## Protein abundance in a human lung adenocarcinoma metastasis in the lung (1 to 235 of 4717)

Tumour tissue was taken from a metastatic site in the lung of a patient who lived for years with metastatic lung adenocarcinoma while receiving HER2-directed therapy combined with chemotherapy. The tissue was lysed, digested and fractionated before LC-MS/MS. A heavy-isotope-labelled mix of lung epithelial and lung adenocarcinoma cell lines was spiked in as a 'super-SILAC' reference, and the values here come from the unlabelled (light) peptides, which belong to the tumour tissue.

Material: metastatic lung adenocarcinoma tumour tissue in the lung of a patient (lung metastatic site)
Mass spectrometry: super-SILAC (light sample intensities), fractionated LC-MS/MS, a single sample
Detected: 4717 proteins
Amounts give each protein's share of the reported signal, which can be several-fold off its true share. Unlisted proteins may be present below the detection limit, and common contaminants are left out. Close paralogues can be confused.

rank,gene,protein,abundance (%)
1,ALB,Albumin,7.7
2,ACTG1,"Actin, cytoplasmic 2",3.9
3,HBB,Hemoglobin subunit beta,2.9
4,GAPDH,Glyceraldehyde-3-phosphate dehydrogenase,2
5,HBA1,Hemoglobin subunit alpha,1.9
6,KRT19,"Keratin, type I cytoskeletal 19",1.7
7,MYH9,Myosin-9,1.5
8,KRT8,"Keratin, type II cytoskeletal 8",1.4
9,H4C1,Histone H4,1.3
10,PKM,Pyruvate kinase PKM,1.2
11,HBD,Hemoglobin subunit delta,1.1
12,ANXA2,Annexin A2,1
13,PPIA,Peptidyl-prolyl cis-trans isomerase A,0.96
14,VIM,Vimentin,0.93
15,ENO1,Alpha-enolase,0.92
16,FASN,Fatty acid synthase,0.89
17,TUBB4B,Tubulin beta-4B chain,0.86
18,PDIA3,Protein disulfide-isomerase A3,0.75
19,TUBA1B,Tubulin alpha-1B chain,0.74
20,PRDX1,Peroxiredoxin-1,0.72
21,TPI1,Triosephosphate isomerase,0.69
22,HSPA8,Heat shock cognate 71 kDa protein,0.67
23,HSP90AB1,Heat shock protein HSP 90-beta,0.67
24,KRT18,"Keratin, type I cytoskeletal 18",0.65
25,H2AC12/H2AC14/H2AJ/…,Histone H2A type 1-H,0.62
26,PGK1,Phosphoglycerate kinase 1,0.62
27,EEF1A1,Elongation factor 1-alpha 1,0.6
28,P4HB,Protein disulfide-isomerase,0.59
29,HSPA1A,Heat shock 70 kDa protein 1A,0.52
30,HSPA5,Endoplasmic reticulum chaperone BiP,0.51
31,CTTN,Src substrate cortactin,0.49
32,FLNA,Filamin-A,0.48
33,ERBB2,Receptor tyrosine-protein kinase erbB-2,0.46
34,H2BC3/H2BC11/H2BC21/…,Histone H2B type 1-B,0.43
35,LMNA,Prelamin-A/C,0.43
36,HSP90B1,Endoplasmin,0.42
37,PLEC,Plectin,0.4
38,GSTP1,Glutathione S-transferase P,0.39
39,H3C15,Histone H3.2,0.38
40,TKT,Transketolase,0.36
41,CFL1,Cofilin-1,0.34
42,MYL6,Myosin light polypeptide 6,0.33
43,LDHA,L-lactate dehydrogenase A chain,0.33
44,TAGLN2,Transgelin-2,0.32
45,FLNB,Filamin-B,0.31
46,EEF2,Elongation factor 2,0.31
47,IDH2,"Isocitrate dehydrogenase [NADP], mitochondrial",0.31
48,YWHAZ,14-3-3 protein zeta/delta,0.31
49,HSP90AA1,Heat shock protein HSP 90-alpha,0.31
50,S100A9,Protein S100-A9,0.31
51,PFN1,Profilin-1,0.31
52,ACTN4,Alpha-actinin-4,0.31
53,HNRNPA2B1,Heterogeneous nuclear ribonucleoproteins A2/B1,0.3
54,CLTC,Clathrin heavy chain 1,0.3
55,MDH2,"Malate dehydrogenase, mitochondrial",0.29
56,TF,Serotransferrin,0.29
57,TNC,Tenascin,0.28
58,CTSD,Cathepsin D,0.28
59,CAP1,Adenylyl cyclase-associated protein 1,0.28
60,POSTN,Periostin,0.28
61,G6PD,Glucose-6-phosphate 1-dehydrogenase,0.28
62,PSAP,Prosaposin,0.28
63,NP_005175,,0.27
64,ACTB,"Actin, cytoplasmic 1",0.27
65,TMSB4X,Thymosin beta-4,0.26
66,PPIB,Peptidyl-prolyl cis-trans isomerase B,0.26
67,ATP5F1B,"ATP synthase F(1) complex subunit beta, mitochondrial",0.24
68,HSPA9,"Stress-70 protein, mitochondrial",0.24
69,VCP,Transitional endoplasmic reticulum ATPase,0.23
70,H2BC5/H2BC12/H2BC9/…,Histone H2B type 1-D,0.23
71,LGALS1,Galectin-1,0.23
72,ANXA5,Annexin A5,0.23
73,DYNC1H1,Cytoplasmic dynein 1 heavy chain 1,0.23
74,TPM3,Tropomyosin alpha-3 chain,0.23
75,KRT20,"Keratin, type I cytoskeletal 20",0.23
76,ACTC1/ACTA1/ACTG2,"Actin, alpha cardiac muscle 1",0.23
77,TMSB10,Thymosin beta-10,0.23
78,S100A8,Protein S100-A8,0.22
79,IQGAP1,Ras GTPase-activating-like protein IQGAP1,0.22
80,PDIA4,Protein disulfide-isomerase A4,0.22
81,H1-2,Histone H1.2,0.22
82,CSTB,Cystatin-B,0.21
83,MIF,Macrophage migration inhibitory factor,0.21
84,YWHAE,14-3-3 protein epsilon,0.21
85,PHGDH,D-3-phosphoglycerate dehydrogenase,0.2
86,C4B,Complement C4-B,0.2
87,DDX11,ATP-dependent DNA helicase DDX11,0.2
88,HSPB1,Heat shock protein beta-1,0.19
89,TUBB,Tubulin beta chain,0.19
90,S100A11,Protein S100-A11,0.19
91,PCBP1,Poly(rC)-binding protein 1,0.18
92,UGDH,UDP-glucose 6-dehydrogenase,0.18
93,VDAC1,Non-selective voltage-gated ion channel VDAC1,0.18
94,PDIA6,Protein disulfide-isomerase A6,0.18
95,GGCT,Gamma-glutamylcyclotransferase,0.18
96,XP_005252023,,0.18
97,IDH1,Isocitrate dehydrogenase [NADP] cytoplasmic,0.18
98,HSPE1,"10 kDa heat shock protein, mitochondrial",0.17
99,LDHB,L-lactate dehydrogenase B chain,0.17
100,HNRNPU,Heterogeneous nuclear ribonucleoprotein U,0.17
101,TXN,Thioredoxin,0.16
102,SQOR,"Sulfide:quinone oxidoreductase, mitochondrial",0.16
103,PRDX6,Peroxiredoxin-6,0.15
104,ATP5F1A,"ATP synthase F(1) complex subunit alpha, mitochondrial",0.15
105,TALDO1,Transaldolase,0.15
106,FN1,Fibronectin,0.15
107,SPTAN1,"Spectrin alpha chain, non-erythrocytic 1",0.14
108,AGR2,Anterior gradient protein 2 homolog,0.14
109,RAN,GTP-binding nuclear protein Ran,0.14
110,NCL,Nucleolin,0.14
111,S100P,Protein S100-P,0.14
112,HNRNPC/HNRNPCL2,Heterogeneous nuclear ribonucleoproteins C1/C2,0.13
113,LGALS3BP,Galectin-3-binding protein,0.13
114,XP_005266425,,0.13
115,EIF4A1,Eukaryotic initiation factor 4A-I,0.13
116,SPTBN1,"Spectrin beta chain, non-erythrocytic 1",0.13
117,MSN,Moesin,0.13
118,YWHAB,14-3-3 protein beta/alpha,0.13
119,LUM,Lumican,0.12
120,GDI2,Rab GDP dissociation inhibitor beta,0.12
121,PDCD6IP,Programmed cell death 6-interacting protein,0.12
122,AZGP1,Zinc-alpha-2-glycoprotein,0.12
123,GSN,Gelsolin,0.12
124,HNRNPM,Heterogeneous nuclear ribonucleoprotein M,0.12
125,EEF1D,Elongation factor 1-delta,0.12
126,NAMPT,Nicotinamide phosphoribosyltransferase,0.12
127,CLIC1,Chloride intracellular channel protein 1,0.12
128,ACTN1,Alpha-actinin-1,0.12
129,TLN1,Talin-1,0.12
130,CALR,Calreticulin,0.11
131,PSME1,Proteasome activator complex subunit 1,0.11
132,H1-5,Histone H1.5,0.11
133,GOT2,"Aspartate aminotransferase, mitochondrial",0.11
134,PGAM1,Phosphoglycerate mutase 1,0.11
135,LMNB1,Lamin-B1,0.11
136,HNRNPA1/HNRNPA1L2,Heterogeneous nuclear ribonucleoprotein A1,0.11
137,GANAB,Neutral alpha-glucosidase AB,0.11
138,NPM1,Nucleophosmin,0.11
139,BLTP3A,Bridge-like lipid transfer protein family member 3A,0.11
140,TUFM,"Elongation factor Tu, mitochondrial",0.11
141,PRKDC,DNA-dependent protein kinase catalytic subunit,0.11
142,MYL9,Myosin regulatory light polypeptide 9,0.11
143,PRDX5,"Peroxiredoxin-5, mitochondrial",0.11
144,XP_005271596,,0.11
145,AHCY,Adenosylhomocysteinase,0.11
146,CP,Ceruloplasmin,0.1
147,MARCKS,Myristoylated alanine-rich C-kinase substrate,0.1
148,GPI,Glucose-6-phosphate isomerase,0.1
149,HNRNPD,Heterogeneous nuclear ribonucleoprotein D0,0.1
150,LRPPRC,"Leucine-rich PPR motif-containing protein, mitochondrial",0.1
151,NME2,Nucleoside diphosphate kinase B,0.1
152,YWHAQ,14-3-3 protein theta,0.1
153,PGD,"6-phosphogluconate dehydrogenase, decarboxylating",0.1
154,STIP1,Stress-induced-phosphoprotein 1,0.1
155,ACSL1,Long-chain-fatty-acid--CoA ligase 1,0.099
156,CTNNA1,Catenin alpha-1,0.099
157,VCL,Vinculin,0.098
158,RPS3A,Small ribosomal subunit protein eS1,0.097
159,COL1A1,Collagen alpha-1(I) chain,0.096
160,XP_005272707,,0.095
161,ACO2,"Aconitate hydratase, mitochondrial",0.095
162,MIEN1,Migration and invasion enhancer 1,0.095
163,HNRNPL,Heterogeneous nuclear ribonucleoprotein L,0.095
164,SFN,14-3-3 protein sigma,0.095
165,ANXA1,Annexin A1,0.094
166,XRCC6,X-ray repair cross-complementing protein 6,0.094
167,PPA1,Inorganic pyrophosphatase,0.092
168,BLVRA,Biliverdin reductase A,0.091
169,RPLP0,Large ribosomal subunit protein uL10,0.091
170,DBI,Acyl-CoA-binding protein,0.091
171,ATP1A1,Sodium/potassium-transporting ATPase subunit alpha-1,0.091
172,PABPC1,Polyadenylate-binding protein 1,0.089
173,ATP2A2,Sarcoplasmic/endoplasmic reticulum calcium ATPase 2,0.089
174,HADHA,"Trifunctional enzyme subunit alpha, mitochondrial",0.089
175,TST,Thiosulfate sulfurtransferase,0.088
176,C3,Complement C3,0.088
177,VDAC2,Non-selective voltage-gated ion channel VDAC2,0.088
178,EEF1G,Elongation factor 1-gamma,0.088
179,GLUD1,"Glutamate dehydrogenase 1, mitochondrial",0.088
180,SFPQ,"Splicing factor, proline- and glutamine-rich",0.088
181,PA2G4,Proliferation-associated protein 2G4,0.085
182,XP_005268489,,0.085
183,XRCC5,X-ray repair cross-complementing protein 5,0.085
184,CS,"Citrate synthase, mitochondrial",0.085
185,TGM2,Protein-glutamine gamma-glutamyltransferase 2,0.084
186,RPS18,Small ribosomal subunit protein uS13,0.084
187,RCC1,Regulator of chromosome condensation,0.083
188,SLC25A5,ADP/ATP translocase 2,0.083
189,RNH1,Ribonuclease inhibitor,0.083
190,LGALS3,Galectin-3,0.082
191,MDH1,"Malate dehydrogenase, cytoplasmic",0.082
192,S100A10,Protein S100-A10,0.081
193,RPLP2,Large ribosomal subunit protein P2,0.079
194,NHERF1,Na(+)/H(+) exchange regulatory cofactor NHE-RF1,0.079
195,DSP,Desmoplakin,0.079
196,RAB1A,Ras-related protein Rab-1A,0.078
197,PARK7,Parkinson disease protein 7,0.078
198,CCT8,T-complex protein 1 subunit theta,0.078
199,SCP2,Sterol carrier protein 2,0.077
200,RACK1,Small ribosomal subunit protein RACK1,0.077
201,RPL12,Large ribosomal subunit protein uL11,0.076
202,ST13,Hsc70-interacting protein,0.076
203,XP_006718790,,0.076
204,ETFA,"Electron transfer flavoprotein subunit alpha, mitochondrial",0.075
205,NQO1,NAD(P)H dehydrogenase [quinone] 1,0.075
206,PTMA,Prothymosin alpha,0.075
207,MVP,Major vault protein,0.075
208,HSPA4,Heat shock 70 kDa protein 4,0.075
209,CANX,Calnexin,0.075
210,ANXA4,Annexin A4,0.075
211,AKR1A1,Aldo-keto reductase family 1 member A1,0.074
212,CNDP2,Cytosolic non-specific dipeptidase,0.074
213,CKAP4,Cytoskeleton-associated protein 4,0.074
214,CD59,CD59 glycoprotein,0.073
215,HSD17B10,3-hydroxyacyl-CoA dehydrogenase type-2,0.073
216,PHB1,Prohibitin 1,0.073
217,REEP5,Receptor expression-enhancing protein 5,0.072
218,SLC25A3,Solute carrier family 25 member 3,0.07
219,XP_005257168,,0.07
220,PTBP1,Polypyrimidine tract-binding protein 1,0.07
221,KTN1,Kinectin,0.069
222,HMGB2,High mobility group protein B2,0.069
223,ERO1A,ERO1-like protein alpha,0.069
224,ERP29,Endoplasmic reticulum resident protein 29,0.069
225,XP_006719609,,0.069
226,RPL4,Large ribosomal subunit protein uL4,0.068
227,HP,Haptoglobin,0.068
228,DDX17,Probable ATP-dependent RNA helicase DDX17,0.068
229,ATIC,Bifunctional purine biosynthesis protein ATIC,0.068
230,PEBP1,Phosphatidylethanolamine-binding protein 1,0.068
231,LASP1,LIM and SH3 domain protein 1,0.067
232,PNP,Purine nucleoside phosphorylase,0.067
233,CBX3,Chromobox protein homolog 3,0.067
234,DHX9,ATP-dependent RNA helicase A,0.066
235,ARHGDIA,Rho GDP-dissociation inhibitor 1,0.065

Keratins 8, 18 and 19 rank high, marking the epithelial tumour cells, while albumin and the haemoglobin chains near the top come from blood held in the tissue. The receptor tyrosine kinase ERBB2 (HER2) sits among the more abundant proteins, which is unusual for a cell-surface receptor and fits a HER2-driven tumour. Fatty acid synthase is also prominent, in line with the lipogenic metabolism common in adenocarcinomas. Values are percentage shares of the total signal from a single patient's tissue, not absolute amounts.